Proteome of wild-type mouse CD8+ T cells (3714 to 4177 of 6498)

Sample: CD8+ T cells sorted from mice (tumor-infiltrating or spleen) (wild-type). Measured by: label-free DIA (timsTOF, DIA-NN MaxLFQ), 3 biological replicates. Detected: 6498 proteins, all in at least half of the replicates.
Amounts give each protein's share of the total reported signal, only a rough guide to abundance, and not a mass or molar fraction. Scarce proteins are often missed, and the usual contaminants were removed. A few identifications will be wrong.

rank	gene	amount (ppm)	found in
3714	Dnajc5	32	3/3
3715	Upf2	32	3/3
3716	Ces2g	32	3/3
3717	Taf12	32	3/3
3718	Map4k2	32	3/3
3719	Atxn2	32	3/3
3720	Tespa1	32	3/3
3721	Scyl1	32	3/3
3722	Dnajb4	32	3/3
3723	Rpe	32	3/3
3724	Itpk1	32	3/3
3725	Hus1	32	3/3
3726	Paip1	32	3/3
3727	Pygo2	32	3/3
3728	Tlk1	32	3/3
3729	Krt8	32	3/3
3730	Osbpl11	32	3/3
3731	Sdf2l1	32	3/3
3732	Diablo	32	3/3
3733	Slc25a51	32	3/3
3734	Cnot8	32	3/3
3735	Ddb2	32	3/3
3736	Dop1b	32	3/3
3737	Ube2j1	31	3/3
3738	Far1	31	3/3
3739	Mblac2	31	3/3
3740	Gphn	31	3/3
3741	Med24	31	3/3
3742	Chmp6	31	3/3
3743	Peli1	31	3/3
3744	Jpt2	31	3/3
3745	Tada2b	31	3/3
3746	Slc66a3	31	3/3
3747	Suox	31	3/3
3748	Kif21b	31	3/3
3749	Rock2	31	3/3
3750	Eipr1	31	3/3
3751	Selenoo	31	3/3
3752	Upf3b	31	3/3
3753	Kmt2a	31	3/3
3754	Hdac10	31	3/3
3755	Nsmaf	31	3/3
3756	Med4	31	3/3
3757	Tbxa2r	31	3/3
3758	Tars2	31	3/3
3759	Rtf2	31	3/3
3760	Baz1a	31	3/3
3761	Dtd2	31	3/3
3762	Tab1	31	3/3
3763	Twf1	31	3/3
3764	Tubgcp6	31	3/3
3765	Ccdc93	31	3/3
3766	Wrnip1	31	3/3
3767	Riok1	31	3/3
3768	Smc2	31	3/3
3769	Pxk	31	3/3
3770	Neil1	31	3/3
3771	Akt1	31	3/3
3772	Ikbke	31	3/3
3773	Nedd4	31	3/3
3774	Igf2r	31	3/3
3775	Mvd	31	3/3
3776	Kyat3	31	3/3
3777	Spice1	31	3/3
3778	Srp19	31	3/3
3779	Chm	31	3/3
3780	Pip4k2c	31	3/3
3781	St3gal6	31	3/3
3782	Zdhhc20	31	3/3
3783	Ctc1	31	3/3
3784	Tbc1d5	31	3/3
3785	Cul4a	31	3/3
3786	Pex3	31	3/3
3787	Mppe1	31	3/3
3788	Ehd4	31	3/3
3789	Cab39l	31	3/3
3790	Gtf2e1	31	3/3
3791	Cnbp	31	3/3
3792	Mapk8ip3	31	3/3
3793	Mad2l1	31	3/3
3794	Ppox	31	3/3
3795	Ehmt1	31	3/3
3796	Cdk6	30	3/3
3797	Gcc2	30	3/3
3798	Foxp4	30	3/3
3799	Xpo6	30	3/3
3800	Atp6ap1	30	3/3
3801	D8Ertd738e	30	3/3
3802	Phf10	30	3/3
3803	Itpkb	30	3/3
3804	Sigirr	30	3/3
3805	Usf1	30	3/3
3806	Fhit	30	3/3
3807	Arfgef2	30	3/3
3808	Rbm33	30	3/3
3809	Ttc5	30	3/3
3810	Syne1	30	3/3
3811	Mitd1	30	3/3
3812	Rsrc2	30	3/3
3813	Zscan22	30	3/3
3814	Lpcat4	30	3/3
3815	Ppp4r3b	30	3/3
3816	Nmd3	30	3/3
3817	Pde6d	30	3/3
3818	Rnf123	30	3/3
3819	Mcat	30	3/3
3820	Dnaaf10	30	3/3
3821	Zfp953	30	3/3
3822	Ercc3	30	3/3
3823	Golph3l	30	3/3
3824	Tceanc2	30	3/3
3825	Gcdh	30	3/3
3826	Smad4	30	3/3
3827	Entpd5	30	3/3
3828	Banp	30	3/3
3829	Ankmy2	30	3/3
3830	Ptpn23	30	3/3
3831	Wdr48	30	3/3
3832	Vps72	30	3/3
3833	Exoc7	30	3/3
3834	Impa2	30	3/3
3835	Sirt6	30	3/3
3836	Vps13c	30	3/3
3837	Gmeb2	30	3/3
3838	Mtmr9	30	3/3
3839	Hook3	30	3/3
3840	Abcg1	30	3/3
3841	Erlin2	30	3/3
3842	Rab19	30	3/3
3843	Pecam1	30	3/3
3844	Trappc3	30	3/3
3845	Cog5	30	3/3
3846	Pgap1	30	3/3
3847	Lrpap1	30	3/3
3848	Cert1	30	3/3
3849	Ccdc43	30	3/3
3850	Taf1	30	3/3
3851	Ext2	30	3/3
3852	Kpna2	30	3/3
3853	Slamf6	30	3/3
3854	Fars2	30	3/3
3855	Amfr	30	3/3
3856	Nedd9	30	3/3
3857	Camk4	29	3/3
3858	Gale	29	3/3
3859	Mphosph8	29	3/3
3860	Flot1	29	3/3
3861	Ttc33	29	3/3
3862	Mia2	29	3/3
3863	Tcp11l2	29	3/3
3864	Trappc5	29	3/3
3865	Ppp1r12c	29	3/3
3866	Arsb	29	3/3
3867	Dennd4b	29	3/3
3868	Mrpl32	29	3/3
3869	Exd2	29	3/3
3870	Casp2	29	3/3
3871	Nemf	29	3/3
3872	Ncor2	29	3/3
3873	Sco1	29	3/3
3874	Tmem192	29	3/3
3875	Wbp4	29	3/3
3876	Ebag9	29	3/3
3877	Kif1b	29	3/3
3878	Cc2d1a	29	3/3
3879	Tbc1d22b	29	3/3
3880	Pfkfb3	29	3/3
3881	Tmed4	29	3/3
3882	Supt20h	29	3/3
3883	Dennd10	29	3/3
3884	Mettl14	29	3/3
3885	Chp1	29	3/3
3886	Tmed3	29	3/3
3887	Tdp1	29	3/3
3888	Synrg	29	3/3
3889	Pakap	29	3/3
3890	Vps37b	29	3/3
3891	Nsmce3	29	3/3
3892	Hps6	29	3/3
3893	Rbl2	29	3/3
3894	Yars2	29	3/3
3895	Lgals8	29	3/3
3896	Rbck1	29	3/3
3897	Tubb2a	29	3/3
3898	Ing1	29	3/3
3899	Bicra	29	3/3
3900	Map3k3	29	3/3
3901	Exoc8	29	3/3
3902	Trim34b/Trim34a	29	3/3
3903	Abcb1a	29	3/3
3904	Ankzf1	29	3/3
3905	Znf598	29	3/3
3906	Trappc6b	29	3/3
3907	Exoc3	29	3/3
3908	Ythdc2	29	3/3
3909	Naa35	29	3/3
3910	Stom	29	3/3
3911	Txndc17	29	3/3
3912	Naip2	29	3/3
3913	Exoc2	29	3/3
3914	Pfkm	28	3/3
3915	Trub1	28	3/3
3916	Tanc1	28	3/3
3917	Ankle2	28	3/3
3918	Polr3a	28	3/3
3919	Dmac1	28	3/3
3920	Tacc1	28	3/3
3921	Sharpin	28	3/3
3922	Vamp4	28	3/3
3923	Pygl	28	3/3
3924	Mtmr3	28	3/3
3925	Tmem201	28	3/3
3926	Man2b2	28	3/3
3927	Exog	28	3/3
3928	Cenpc	28	3/3
3929	Dock5	28	3/3
3930	Prkx	28	3/3
3931	Pcnt	28	3/3
3932	Nudt9	28	3/3
3933	Zfand6	28	2/3
3934	Mrpl10	28	3/3
3935	Cog4	28	3/3
3936	Psmg3	28	3/3
3937	Enpp4	28	3/3
3938	Vps28	28	3/3
3939	Trim12c	28	3/3
3940	Rabep2	28	3/3
3941	Klhdc4	28	3/3
3942	Htt	28	3/3
3943	Decr1	28	3/3
3944	Shpk	28	3/3
3945	Golgb1	28	3/3
3946	Dyrk1a	28	3/3
3947	Wars2	28	3/3
3948	Tia1	28	3/3
3949	Dera	28	3/3
3950	Nme4	28	3/3
3951	Pip5k1a	28	3/3
3952	Rpusd2	28	3/3
3953	Rps6kb2	28	3/3
3954	Abhd15	28	3/3
3955	Qtrt2	28	3/3
3956	Krr1	28	3/3
3957	Med25	28	3/3
3958	Mrpl12	28	3/3
3959	Abhd16a	28	3/3
3960	Ctrb1	28	3/3
3961	Nacc1	28	3/3
3962	Slc1a5	28	3/3
3963	Ifit3	28	3/3
3964	Tex30	28	3/3
3965	Yrdc	28	3/3
3966	Pola1	28	3/3
3967	Alkbh3	28	3/3
3968	Aamdc	28	3/3
3969	Serpinb6	28	3/3
3970	Polr3c	28	3/3
3971	Lgals3	28	3/3
3972	Morc2a	28	3/3
3973	Tor1b	28	3/3
3974	Setx	28	3/3
3975	Stub1	27	3/3
3976	Als2cl	27	3/3
3977	Pgm2l1	27	3/3
3978	Kdm5a	27	3/3
3979	Armt1	27	3/3
3980	Gon4l	27	3/3
3981	Rasal1	27	3/3
3982	Hivep2	27	3/3
3983	Zfp362	27	3/3
3984	Zcchc10	27	3/3
3985	Nanp	27	3/3
3986	Prdx4	27	3/3
3987	Dcaf11	27	3/3
3988	Khdc4	27	3/3
3989	Rb1	27	3/3
3990	Tollip	27	3/3
3991	Ccsap	27	3/3
3992	Yju2	27	3/3
3993	Larp4b	27	3/3
3994	Usf2	27	3/3
3995	Rbm15b	27	3/3
3996	Map3k11	27	3/3
3997	Atg4b	27	3/3
3998	Avl9	27	3/3
3999	Yeats2	27	3/3
4000	Osbpl2	27	3/3
4001	Rybp	27	3/3
4002	Timm13	27	3/3
4003	Flot2	27	3/3
4004	Tnip1	27	3/3
4005	Mtmr6	27	3/3
4006	Med12	27	3/3
4007	Rnaseh1	27	3/3
4008	Hbs1l	27	3/3
4009	Fam133b	27	3/3
4010	Tpst2	27	3/3
4011	Hccs	27	3/3
4012	Smpdl3a	27	3/3
4013	Cog2	27	3/3
4014	Slain2	27	3/3
4015	Prps1l1	27	3/3
4016	Taf2	27	3/3
4017	Iglc1	27	3/3
4018	Setd1b	27	3/3
4019	Taf8	27	3/3
4020	Fahd2a	27	3/3
4021	Smyd3	27	3/3
4022	Rsbn1	27	3/3
4023	Acox3	27	3/3
4024	Map4k4	27	3/3
4025	Rbmx2	27	3/3
4026	Osbpl5	27	3/3
4027	Znf280c	27	3/3
4028	Ifrd1	27	3/3
4029	Tomm22	27	3/3
4030	Hemk2	27	3/3
4031	Dnaaf5	27	3/3
4032	Rufy1	27	3/3
4033	Glmp	27	3/3
4034	Osbpl7	27	3/3
4035	Msl1	26	3/3
4036	Prpf18	26	3/3
4037	Fbxo3	26	3/3
4038	Mrpl44	26	3/3
4039	Gigyf1	26	3/3
4040	Clk3	26	3/3
4041	Sirt5	26	3/3
4042	Parl	26	3/3
4043	Stxbp5	26	3/3
4044	Dph1	26	3/3
4045	Pusl1	26	3/3
4046	Q5XFZ0	26	3/3
4047	Cnpy3	26	3/3
4048	Dok1	26	3/3
4049	Mfsd10	26	3/3
4050	Ascc2	26	3/3
4051	Syne3	26	3/3
4052	Wrap53	26	3/3
4053	Lsm1	26	3/3
4054	Rcn3	26	3/3
4055	Nr2c2ap	26	3/3
4056	Rps6kb1	26	3/3
4057	Crk	26	3/3
4058	Dpp8	26	3/3
4059	Ing5	26	3/3
4060	Ptpn9	26	3/3
4061	Usp34	26	3/3
4062	Rbks	26	3/3
4063	Hint3	26	3/3
4064	Calcrl	26	3/3
4065	Letmd1	26	3/3
4066	Gmeb1	26	3/3
4067	Atp2a1	26	3/3
4068	Serf2	26	3/3
4069	Taf5l	26	3/3
4070	Eomes	26	3/3
4071	Ccnl1	26	3/3
4072	Ryr2	26	3/3
4073	Il27ra	26	3/3
4074	Tmlhe	26	3/3
4075	Trim56	26	3/3
4076	Clpx	26	3/3
4077	Nsrp1	26	3/3
4078	Ubash3b	26	3/3
4079	Pex6	26	3/3
4080	Leng8	26	3/3
4081	Nadk2	26	3/3
4082	Cd28	26	3/3
4083	Ncoa2	26	3/3
4084	Slc33a1	26	3/3
4085	4930523C07Rik	26	3/3
4086	Gtf2h3	26	3/3
4087	Sos1	26	3/3
4088	Galnt1	26	3/3
4089	Rwdd1	26	3/3
4090	Tmem126a	26	3/3
4091	Med1	26	3/3
4092	Gtf3c1	26	3/3
4093	Dcaf4	26	3/3
4094	Thada	26	3/3
4095	Arhgap18	26	3/3
4096	Atxn3	26	3/3
4097	Rnf6	26	3/3
4098	Setd2	26	3/3
4099	Ppp2r2d	26	3/3
4100	Icam1	26	3/3
4101	Stam2	26	3/3
4102	Brms1l	26	3/3
4103	Dync1li2	26	3/3
4104	Wac	26	3/3
4105	N4bp3	26	2/3
4106	Lin7c	26	3/3
4107	Ints8	26	3/3
4108	Zwint	26	3/3
4109	Lrif1	26	3/3
4110	Map2k3	26	3/3
4111	Nbn	26	3/3
4112	Msto1	26	3/3
4113	Tut7	26	3/3
4114	Syap1	26	3/3
4115	Rab4a	26	3/3
4116	Calhm6	26	3/3
4117	Psmd10	26	3/3
4118	Txnrd2	26	3/3
4119	Ano6	26	3/3
4120	Tfrc	26	3/3
4121	Setd3	26	3/3
4122	Rcbtb1	25	3/3
4123	Crocc	25	3/3
4124	Ncdn	25	3/3
4125	Gbp5	25	3/3
4126	Mlh1	25	3/3
4127	Ptpre	25	3/3
4128	Cnot11	25	3/3
4129	Kdm1b	25	3/3
4130	Thumpd2	25	3/3
4131	Tmco4	25	3/3
4132	Asap1	25	3/3
4133	Ddx59	25	3/3
4134	Slc27a4	25	3/3
4135	Chd7	25	3/3
4136	Rbm45	25	3/3
4137	Golga2	25	3/3
4138	Bcas3	25	3/3
4139	Tmem11	25	3/3
4140	Vps39	25	3/3
4141	Memo1	25	3/3
4142	Heatr6	25	3/3
4143	Nr1h2	25	3/3
4144	Traf6	25	3/3
4145	Xaf1	25	3/3
4146	Mcm3ap	25	3/3
4147	Eef2k	25	3/3
4148	Med16	25	3/3
4149	Ttc9c	25	3/3
4150	Ms4a1	25	3/3
4151	Elp4	25	3/3
4152	C2cd3	25	3/3
4153	Kdm3a	25	3/3
4154	Snx9	25	3/3
4155	Isca2	25	3/3
4156	Tbc1d10a	25	3/3
4157	Rab3gap1	25	3/3
4158	Ankrd10	25	3/3
4159	Crybg1	25	3/3
4160	Serpinc1	25	3/3
4161	Pon2	25	3/3
4162	Rxrb	25	3/3
4163	Galt	25	3/3
4164	Nomo1	25	3/3
4165	Dph7	25	3/3
4166	Uckl1	25	3/3
4167	Chmp7	25	3/3
4168	Gpatch4	25	3/3
4169	Pfdn4	25	3/3
4170	Hip1r	25	3/3
4171	Acadsb	25	3/3
4172	Lcmt1	25	3/3
4173	Ddx20	25	3/3
4174	Rasa1	25	3/3
4175	Mrpl17	25	3/3
4176	Mrpl3	25	3/3
4177	Srpk2	25	3/3